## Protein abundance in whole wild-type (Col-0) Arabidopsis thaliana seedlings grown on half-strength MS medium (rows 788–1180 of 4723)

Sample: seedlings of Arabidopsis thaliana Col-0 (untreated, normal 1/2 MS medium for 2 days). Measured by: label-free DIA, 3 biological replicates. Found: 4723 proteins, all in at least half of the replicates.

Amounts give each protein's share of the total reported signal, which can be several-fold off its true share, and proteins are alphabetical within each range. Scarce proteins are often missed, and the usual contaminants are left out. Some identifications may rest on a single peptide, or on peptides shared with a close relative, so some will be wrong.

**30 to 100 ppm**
• 4CL1, 4-coumarate--CoA ligase 1
• 4CLL7, 4-coumarate--CoA ligase-like 7
• ABCG36, ABC transporter G family member 36
• ABCI6, ABC transporter I family member 6, chloroplastic
• ACBP6, Acyl-CoA-binding domain-containing protein 6
• accD, Acetyl-coenzyme A carboxylase carboxyl transferase subunit beta, chloroplastic
• ACLA-3, ATP-citrate synthase alpha chain protein 3
• ACR12, ACT domain-containing protein ACR12
• ACS, Acetyl-coenzyme A synthetase, chloroplastic/glyoxysomal
• ADNT1, Mitochondrial adenine nucleotide transporter ADNT1
• AGAL3, Alpha-galactosidase 3
• AKR4C8, Aldo-keto reductase family 4 member C8
• AL2, PHD finger protein ALFIN-LIKE 2
• ALDH10A8, Aminoaldehyde dehydrogenase ALDH10A8, chloroplastic
• ALDH7B4, Aldehyde dehydrogenase family 7 member B4
• AMI1, Amidase 1
• AMY3, Alpha-amylase 3, chloroplastic
• APXS, L-ascorbate peroxidase S, chloroplastic/mitochondrial
• ASE2, Amidophosphoribosyltransferase 2, chloroplastic
• ASN2, Asparagine synthetase [glutamine-hydrolyzing] 2
• ASPG1, Protein ASPARTIC PROTEASE IN GUARD CELL 1
• At1g04170, protein-synthesizing GTPase
• At1g06690, Uncharacterized oxidoreductase At1g06690, chloroplastic
• At1g08110, Lactoylglutathione lyase
• At1g09620, Leucine--tRNA ligase, cytoplasmic
• At1g17220, Translation initiation factor IF-2, chloroplastic
• At1g21440, At1g21440
• At1g22410, Phospho-2-dehydro-3-deoxyheptonate aldolase
• At1g26850, Probable methyltransferase PMT2
• At1g27090, (thale cress) hypothetical protein
• At1g29470, Probable methyltransferase PMT24
• At1g29660, GDSL esterase/lipase At1g29660
• At1g29700, (thale cress) hypothetical protein
• At1g30630, Coatomer subunit epsilon-1
• At1g33810, Uncharacterized protein
• At1g42960, Inner membrane localized protein
• AT1G45201.1
• AT1G53165.1
• At1g54780, UPF0603 protein At1g54780, chloroplastic
• At1g54860, (thale cress) hypothetical protein
• At1g56110, Nucleolar protein 56
• At1g58270, Expressed protein
• At1g73110, Ribulose bisphosphate carboxylase/oxygenase activase, chloroplastic
• At2g10940, At2g10940/F15K19.1
• At2g21160, Translocon-associated protein subunit alpha
• At2g21250, NAD(P)-linked oxidoreductase superfamily protein
• At2g21270, (thale cress) hypothetical protein
• At2g21870, Probable ATP synthase 24 kDa subunit, mitochondrial
• At2g21960, Expressed protein
• AT2G26740.1
• AT2G30200.1
• At2g32520, Alpha/beta-Hydrolases superfamily protein
• At2g34040, Apoptosis inhibitory protein 5 (API5)
• At2g34460, Uncharacterized protein At2g34460, chloroplastic
• At2g35410, Putative chloroplast RNA binding protein
• At2g39080, Uncharacterized protein At2g39080
• At2g40290, Eukaryotic translation initiation factor 2 subunit alpha homolog
• At2g42690, Phospholipase A1-IIdelta
• At2g43945, Cysteine sulfinate desulfinase/cysteine desulfurase and related enzymes
• At2g44310, (thale cress) hypothetical protein
• At2g45300, 3-phosphoshikimate 1-carboxyvinyltransferase, chloroplastic
• At2g45990, Ribosomal RNA small subunit methyltransferase G
• At3g02200, Eukaryotic translation initiation factor 3 subunit M
• At3g02770, Putative 4-hydroxy-4-methyl-2-oxoglutarate aldolase 1
• At3g07320, glucan endo-1,3-beta-D-glucosidase
• AT3G07720.1
• At3g12050, Uncharacterized protein At3g12050
• At3g12260, NADH dehydrogenase [ubiquinone] 1 alpha subcomplex subunit 6
• At3g12800, Peroxisomal 2,4-dienoyl-CoA reductase [(3E)-enoyl-CoA-producing]
• At3g13930, Dihydrolipoyllysine-residue acetyltransferase component 2 of pyruvate dehydrogenase complex, mitochondrial
• At3g16530, Lectin-like protein At3g16530
• At3g17020, AT3g17020/K14A17_14
• At3g25545, AT3g25550/MWL2_17
• At3g26450, Major latex protein, putative
• AT3G44100.1
• AT3G47800.1
• AT3G61820.1
• At3g62360, Uncharacterized protein At3g62360
• At3g63540, Thylakoid lumenal 19 kDa protein, chloroplastic
• At4g01870, TolB protein-like protein
• At4g02580, NADH dehydrogenase [ubiquinone] flavoprotein 2, mitochondrial
• At4g09040, Uncharacterized protein AT4g09040
• At4g09670, Uncharacterized oxidoreductase At4g09670
• At4g10300, (S)-ureidoglycine aminohydrolase cupin domain-containing protein
• At4g10320, Isoleucine--tRNA ligase, cytoplasmic
• At4g10480, Nascent polypeptide-associated complex subunit alpha-like protein 4
• At4g17830, Acetylornithine deacetylase
• At4g18810, NAD(P)-binding Rossmann-fold superfamily protein
• At4g21580, Enoyl reductase (ER) domain-containing protein
• At4g24930, Thylakoid lumenal 17.9 kDa protein, chloroplastic
• At4g27700, Rhodanese-like domain-containing protein 14, chloroplastic
• At4g28440, Uncharacterized protein At4g28440
• AT4G29260.1
• At4g30010, AT4g30010/F6G3_40
• At4g30140, GDSL esterase/lipase At4g30140
• At4g31530, NAD(P)-binding domain-containing protein
• At4g34450, Coatomer subunit gamma
• At4g38220, N-acyl-aliphatic-L-amino acid amidohydrolase
• At4g39970, Haloacid dehalogenase-like hydrolase domain-containing protein At4g39970
• At5g05010, Coatomer subunit delta
• At5g06060, Tropinone reductase homolog At5g06060
• At5g08300, Succinate--CoA ligase [ADP-forming] subunit alpha-1, mitochondrial
• At5g09550, Guanosine nucleotide diphosphate dissociation inhibitor At5g09550
• At5g10160, 3-hydroxyacyl-[acyl-carrier-protein] dehydratase
• At5g11770, NADH dehydrogenase [ubiquinone] iron-sulfur protein 7, mitochondrial
• At5g13850, Nascent polypeptide-associated complex subunit alpha-like protein 3
• At5g14910, AT5g14910/F2G14_30
• At5g16010, 3-oxo-5-alpha-steroid 4-dehydrogenase family protein
• At5g16450, Putative 4-hydroxy-4-methyl-2-oxoglutarate aldolase 2
• AT5G17170.1
• At5g19140, (thale cress) hypothetical protein
• AT5G19770.1
• AT5G19820.1
• At5g20950, Beta-D-glucan exohydrolase-like protein
• At5g22580, Stress-response A/B barrel domain-containing protein At5g22580
• At5g27390, PsbP C-terminal domain-containing protein
• At5g27560, DUF1995 domain protein, putative (DUF1995)
• AT5G36210.1
• At5g38660, Uncharacterized protein At5g38660
• At5g42765, Uncharacterized protein
• At5g44720, (thale cress) hypothetical protein
• At5g47190, Large ribosomal subunit protein bL19cy
• At5g47840, Adenylate kinase 2, chloroplastic
• At5g48480, Uncharacterized protein At5g48480
• At5g59210, Myosin heavy chain-like protein
• At5g61510, Probable quinone oxidoreductase
• At5g66720, Probable protein phosphatase 2C 80
• ATPC, ATP synthase subunit gamma, mitochondrial
• atpE, ATP synthase epsilon chain, chloroplastic
• ATS1, Glycerol-3-phosphate acyltransferase, chloroplastic
• ATTI4, Defensin-like protein 196
• BAG7, BAG family molecular chaperone regulator 7
• BAM3, Beta-amylase 3, chloroplastic
• BCAT4, Methionine aminotransferase BCAT4
• BCCP1, Biotin carboxyl carrier protein of acetyl-CoA carboxylase 1, chloroplastic
• BFRUCT4, Acid beta-fructofuranosidase 4, vacuolar
• BGLU18, Beta-D-glucopyranosyl abscisate beta-glucosidase
• BGLU44, Beta-glucosidase 44
• BXL1, Beta-D-xylosidase 1
• CAC3, Acetyl-coenzyme A carboxylase carboxyl transferase subunit alpha, chloroplastic
• CAD7, Cinnamyl alcohol dehydrogenase 7
• CAS1, Cycloartenol synthase
• CBBY, CBBY-like protein
• CBR2, NADH-cytochrome b5 reductase-like protein
• CCD1, Carotenoid 9,10(9',10')-cleavage dioxygenase 1
• CCD4, Probable carotenoid cleavage dioxygenase 4, chloroplastic
• CCT1, T-complex protein 1 subunit alpha
• CHI1, Chalcone--flavanone isomerase 1
• ChiC, Class V chitinase
• CINV2, Alkaline/neutral invertase CINV2
• clpP1, Chloroplastic ATP-dependent Clp protease proteolytic subunit 1
• CLPR1, ATP-dependent Clp protease proteolytic subunit-related protein 1, chloroplastic
• COPT5, Copper transporter 5
• CPFTSY, Cell division protein FtsY homolog, chloroplastic
• CPN10, 10 kDa chaperonin, mitochondrial
• CRD1, Magnesium-protoporphyrin IX monomethyl ester [oxidative] cyclase, chloroplastic
• CSP2, Cold shock protein 2
• CYP37, Peptidyl-prolyl cis-trans isomerase CYP37, chloroplastic
• CYP83A1, Cytochrome P450 83A1
• CYP83B1, Cytochrome P450 83B1
• CYP84A1, Cytochrome P450 84A1
• CYSD2, Bifunctional L-3-cyanoalanine synthase/cysteine synthase D2
• CYT1, Mannose-1-phosphate guanylyltransferase 1
• CYTB5-C, Cytochrome B5 isoform C
• DAPB1, 4-hydroxy-tetrahydrodipicolinate reductase 1, chloroplastic
• DCD, Bifunctional D-cysteine desulfhydrase/1-aminocyclopropane-1-carboxylate deaminase, mitochondrial
• DEGP2, Protease Do-like 2, chloroplastic
• DHQS, 3-dehydroquinate synthase, chloroplastic
• DIM, Delta(24)-sterol reductase
• DIR20, Dirigent protein 20
• DIT2-1, Dicarboxylate transporter 2.1, chloroplastic
• DOX1, Alpha-dioxygenase 1
• DRP2A, Dynamin-2A
• DRP2B, Dynamin-2B
• E1 ALPHA, Pyruvate dehydrogenase E1 component subunit alpha-1, mitochondrial
• EDA2, Probable serine protease EDA2
• EIF(ISO)4G1, Eukaryotic translation initiation factor isoform 4G-1
• EIF4A3, Eukaryotic initiation factor 4A-III homolog
• EMB1027, Arginine--tRNA ligase, chloroplastic/mitochondrial
• EMB2761, Threonine--tRNA ligase, chloroplastic/mitochondrial 2
• ENO1, Enolase 1, chloroplastic
• ENODL19, Early nodulin-like protein 19
• ERF011, Ethylene-responsive transcription factor ERF011
• ERF1-2, Eukaryotic peptide chain release factor subunit 1-2
• FAD6, Omega-6 fatty acid desaturase, chloroplastic
• FAH, Fumarylacetoacetase
• FIGL1, ATPase family AAA domain-containing protein FIGL1
• FKBP12, Peptidyl-prolyl cis-trans isomerase FKBP12
• FKBP13, Peptidyl-prolyl cis-trans isomerase FKBP13, chloroplastic
• FKBP16-4, Peptidyl-prolyl cis-trans isomerase FKBP16-4, chloroplastic
• FLA9, Fasciclin-like arabinogalactan protein 9
• FTSZ1, Cell division protein FtsZ homolog 1, chloroplastic
• FTSZ2-1, Cell division protein FtsZ homolog 2-1, chloroplastic
• G6PD5, Glucose-6-phosphate 1-dehydrogenase 5, cytoplasmic
• GAD1, Glutamate decarboxylase 1
• GAMMACA1, Gamma carbonic anhydrase 1, mitochondrial
• GATA, Glutamyl-tRNA(Gln) amidotransferase subunit A, chloroplastic/mitochondrial
• GLB1, Nitrogen regulatory protein P-II homolog
• GLP1, Germin-like protein subfamily 3 member 1
• GLYR2, Glyoxylate/succinic semialdehyde reductase 2, chloroplastic
• GRXS12, Monothiol glutaredoxin-S12, chloroplastic
• GRXS14, Monothiol glutaredoxin-S14, chloroplastic
• GRXS16, Bifunctional monothiol glutaredoxin-S16, chloroplastic
• GSTL2, Glutathione S-transferase L2, chloroplastic
• GSTU13, Glutathione S-transferase U13
• GSTU27, Glutathione S-transferase U27
• GWD3, Phosphoglucan, water dikinase, chloroplastic
• HACL, 2-hydroxyacyl-CoA lyase
• HCF101, Fe-S cluster assembly factor HCF101, chloroplastic
• HISN1A, ATP phosphoribosyltransferase 1, chloroplastic
• HO1, Heme oxygenase 1, chloroplastic
• HPR2, Glyoxylate/hydroxypyruvate reductase A HPR2
• HSK, Homoserine kinase
• HSP70-2, Heat shock 70 kDa protein 2
• HSP70-4, Heat shock 70 kDa protein 4
• HSP90-6, Heat shock protein 90-6, mitochondrial
• HST, Shikimate O-hydroxycinnamoyltransferase
• IAR4, Pyruvate dehydrogenase E1 component subunit alpha-2, mitochondrial
• IBI1, Aspartate--tRNA ligase 2, cytoplasmic
• IDH6, Isocitrate dehydrogenase [NAD] catalytic subunit 6, mitochondrial
• IPMS2, 2-isopropylmalate synthase 2, chloroplastic
• IPP2, Isopentenyl-diphosphate Delta-isomerase II, chloroplastic
• ISPF, 2-C-methyl-D-erythritol 2,4-cyclodiphosphate synthase, chloroplastic
• ISPH, 4-hydroxy-3-methylbut-2-enyl diphosphate reductase, chloroplastic
• KAB1, Probable voltage-gated potassium channel subunit beta
• KAS2, 3-oxoacyl-[acyl-carrier-protein] synthase II, chloroplastic
• LACS4, Long chain acyl-CoA synthetase 4
• LACS9, Long chain acyl-CoA synthetase 9, chloroplastic
• LEC, Lectin-like protein LEC
• LHCA2, Photosystem I chlorophyll a/b-binding protein 2, chloroplastic
• LSM3A, Sm-like protein LSM3A
• LSMT-L, [Fructose-bisphosphate aldolase]-lysine N-methyltransferase, chloroplastic
• LTPG1, Non-specific lipid transfer protein GPI-anchored 1
• LYSA1, Diaminopimelate decarboxylase 1, chloroplastic
• LYSA2, Diaminopimelate decarboxylase 2, chloroplastic
• MDAR4, Monodehydroascorbate reductase 4, peroxisomal
• MES2, Methylesterase 2
• MES3, Methylesterase 3
• MFP2, Peroxisomal fatty acid beta-oxidation multifunctional protein MFP2
• MLP28, MLP-like protein 28
• MLP43, MLP-like protein 43
• MORF8, Multiple organellar RNA editing factor 8, chloroplastic/mitochondrial
• MRSA2, Peptide methionine sulfoxide reductase A2
• MSD1, Superoxide dismutase [Mn] 1, mitochondrial
• MSRB5, Peptide methionine sulfoxide reductase B5
• MTHFR2, Methylenetetrahydrofolate reductase (NADH) 2
• MUR1, GDP-mannose 4,6 dehydratase 2
• NAA15, N-terminal acetyltransferase A complex auxiliary subunit NAA15
• NAD-ME1, NAD-dependent malic enzyme 1, mitochondrial
• NAD7, NADH dehydrogenase [ubiquinone] iron-sulfur protein 2
• NAD9, NADH dehydrogenase [ubiquinone] iron-sulfur protein 3
• NADP-ME4, NADP-dependent malic enzyme 4, chloroplastic
• NAGK, Acetylglutamate kinase, chloroplastic
• NAP1;1, Nucleosome assembly protein 1;1
• NAP1;3, Nucleosome assembly protein 1;3
• NRPB11, DNA-directed RNA polymerases II, IV and V subunit 11
• NTF2, Nuclear transport factor 2
• NTRC, NADPH-dependent thioredoxin reductase 3
• NUCL1, Nucleolin 1
• NUDT3, Nudix hydrolase 3
• OEP161, Outer envelope pore protein 16-1, chloroplastic
• OVA6, Proline--tRNA ligase, chloroplastic/mitochondrial
• P5CSA, Delta-1-pyrroline-5-carboxylate synthase A
• PAA2, Proteasome subunit alpha type-6-B
• PAB, Protein IN CHLOROPLAST ATPASE BIOGENESIS, chloroplastic
• PAB2, Polyadenylate-binding protein 2
• PAB4, Polyadenylate-binding protein 4
• PAE2, Proteasome subunit alpha type-5-B
• PAT, Bifunctional aspartate aminotransferase and glutamate/aspartate-prephenate aminotransferase
• PATL4, Patellin-4
• PBE1, Proteasome subunit beta type-5-A
• PCK1, Phosphoenolpyruvate carboxykinase (ATP) 1
• PDIL1-2, Protein disulfide isomerase-like 1-2
• PDIL1-4, Protein disulfide isomerase-like 1-4
• PER42, Peroxidase 42
• PFP-ALPHA1, Pyrophosphate--fructose 6-phosphate 1-phosphotransferase subunit alpha 1
• PFP-BETA2, Pyrophosphate--fructose 6-phosphate 1-phosphotransferase subunit beta 2
• PGD3, 6-phosphogluconate dehydrogenase, decarboxylating 3, chloroplastic
• PGL3, 6-phosphogluconolactonase 3, chloroplastic
• PGRL1A, PGR5-like protein 1A, chloroplastic
• PHB4, Prohibitin-4, mitochondrial
• PHB6, Prohibitin-6, mitochondrial
• PIP, Proline iminopeptidase
• PIP1-1, Aquaporin PIP1-1
• PIP2-7, Aquaporin PIP2-7
• PKP2, Plastidial pyruvate kinase 2
• PLC2, Phosphoinositide phospholipase C 2
• PLDALPHA2, Phospholipase D alpha 2
• PMM, Phosphomannomutase
• PNSB1, Photosynthetic NDH subunit of subcomplex B 1, chloroplastic
• PNSL3, Photosynthetic NDH subunit of lumenal location 3, chloroplastic
• PNSL4, Photosynthetic NDH subunit of lumenal location 4, chloroplastic
• PNSL5, Photosynthetic NDH subunit of lumenal location 5, chloroplastic
• PP2AA1, Serine/threonine-protein phosphatase 2A 65 kDa regulatory subunit A alpha isoform
• PPC3, Phosphoenolpyruvate carboxylase 3
• PPC3-1.2, Probable protein phosphatase 2C 20
• PPD1, PsbP domain-containing protein 1, chloroplastic
• PPDK, Pyruvate, phosphate dikinase 1, chloroplastic
• PRS4, Ribose-phosphate pyrophosphokinase 4
• PSAL, Photosystem I reaction center subunit XI, chloroplastic
• PSB27-1, Photosystem II repair protein PSB27-H1, chloroplastic
• PSL5, Probable glucan 1,3-alpha-glucosidase
• PSP, Phosphoserine phosphatase, chloroplastic
• PTAC6, PLASTID TRANSCRIPTIONALLY ACTIVE protein 6, chloroplastic
• PUMP1, Mitochondrial uncoupling protein 1
• PUR2, Phosphoribosylamine--glycine ligase, chloroplastic
• PUR5, Phosphoribosylformylglycinamidine cyclo-ligase, chloroplastic
• PYL1, Abscisic acid receptor PYL1
• RABB1B, Ras-related protein RABB1b
• RABD2C, Ras-related protein RABD2c
• RBG2, Glycine-rich RNA-binding protein 2, mitochondrial
• RBP45B, Polyadenylate-binding protein RBP45B
• RCCR, Red chlorophyll catabolite reductase, chloroplastic
• REC1, Protein REDUCED CHLOROPLAST COVERAGE 1
• RFNR2, Ferredoxin--NADP reductase, root isozyme 2, chloroplastic
• RH53, DEAD-box ATP-dependent RNA helicase 53, mitochondrial
• RHD3, Protein ROOT HAIR DEFECTIVE 3
• RPL13, Large ribosomal subunit protein uL13c
• RPL13D, Large ribosomal subunit protein eL13x
• RPL29, Large ribosomal subunit protein uL29c
• RPL35A, Large ribosomal subunit protein uL29z
• RPL36C, Large ribosomal subunit protein eL36x
• RPL7D, Large ribosomal subunit protein uL30w
• RPL9D, Large ribosomal subunit protein uL6x
• RPN10, 26S proteasome non-ATPase regulatory subunit 4 homolog
• RPN5A, 26S proteasome non-ATPase regulatory subunit 12 homolog A
• RPN9B, 26S proteasome non-ATPase regulatory subunit 13 homolog B
• rpoA, DNA-directed RNA polymerase subunit alpha
• RPP2B, Large ribosomal subunit protein P2y
• RPP3B, Large ribosomal subunit protein P3y
• rps11, Small ribosomal subunit protein uS11c
• RPS11A, Small ribosomal subunit protein uS17z
• RPS11C, Small ribosomal subunit protein uS17x
• RPS14C, Small ribosomal subunit protein uS11x
• rps15, Small ribosomal subunit protein uS15c
• RPS16-1, Small ribosomal subunit protein bS16cy
• RPS23A, Small ribosomal subunit protein uS12z
• RPS25E, Small ribosomal subunit protein eS25w
• RPS2A, Small ribosomal subunit protein uS5z
• RPS3AA, Small ribosomal subunit protein eS1z
• RPT4B, 26S proteasome regulatory subunit S10B homolog B
• RS40, Serine/arginine-rich splicing factor RS40
• S-ACP-DES1, Stearoyl-[acyl-carrier-protein] 9-desaturase 1, chloroplastic
• SAHH2, Adenosylhomocysteinase 2
• SBP1, Selenium-binding protein 1
• SBT1.4, Subtilisin-like protease SBT1.4
• SCPL49, Serine carboxypeptidase-like 49
• SDH1-1, Succinate dehydrogenase [ubiquinone] flavoprotein subunit 1, mitochondrial
• SDR1, (+)-neomenthol dehydrogenase
• SEC24B, Protein transport protein SEC24 B
• SEC31B, Protein transport protein SEC31 homolog B
• SECA1, Protein translocase subunit SECA1, chloroplastic
• SKL1, Probable inactive shikimate kinase like 1, chloroplastic
• SKL2, Probable inactive shikimate kinase like 2, chloroplastic
• SKU5, Monocopper oxidase-like protein SKU5
• SMT1, Cycloartenol-C-24-methyltransferase
• SMT2, 24-methylenesterol C-methyltransferase 2
• SOQ1, Protein SUPPRESSOR OF QUENCHING 1, chloroplastic
• SOT17, Cytosolic sulfotransferase 17
• SPDSYN2, Spermidine synthase 2
• SSL9, Protein STRICTOSIDINE SYNTHASE-LIKE 9
• SUMO1, Small ubiquitin-related modifier 1
• SYNO, Asparagine--tRNA ligase, chloroplastic/mitochondrial
• SYT1, Synaptotagmin-1
• TIC40, Protein TIC 40, chloroplastic
• TIF3D1, Eukaryotic translation initiation factor 3 subunit D
• TIF3H1, Eukaryotic translation initiation factor 3 subunit H
• TKPR1, Tetraketide alpha-pyrone reductase 1
• TOC159, Translocase of chloroplast 159, chloroplastic
• TOM40-1, Mitochondrial import receptor subunit TOM40-1
• TPS7, Probable alpha,alpha-trehalose-phosphate synthase [UDP-forming] 7
• TRX5, Thioredoxin H5
• TSA1, Tryptophan synthase alpha chain, chloroplastic
• TSB2, Tryptophan synthase beta chain 2, chloroplastic
• TUBB8, Tubulin beta-8 chain
• TUBB9, Tubulin beta-9 chain
• TWN2, Valine--tRNA ligase, mitochondrial 1
• UGT72E1, UDP-glycosyltransferase 72E1
• UGT75B1, UDP-glycosyltransferase 75B1
• UGT78D1, Flavonol-3-O-rhamnosyltransferase
• UGT89C1, Flavonol 7-O-rhamnosyltransferase
• UP3, Stress-response A/B barrel domain-containing protein UP3
• VCS, Enhancer of mRNA-decapping protein 4
• VDE1, Violaxanthin de-epoxidase, chloroplastic
• VEP1, 3-oxo-Delta(4,5)-steroid 5-beta-reductase
• VHA-D, V-type proton ATPase subunit D
• VIPP1, Membrane-associated protein VIPP1, chloroplastic
• WHY1, Single-stranded DNA-binding protein WHY1, chloroplastic
• XTH7, Probable xyloglucan endotransglucosylase/hydrolase protein 7
• Y14, RNA-binding protein Y14
• ycf3, Photosystem I assembly protein Ycf3
• YCF54, Protein YCF54, chloroplastic
• ZDS1, Zeta-carotene desaturase, chloroplastic/chromoplastic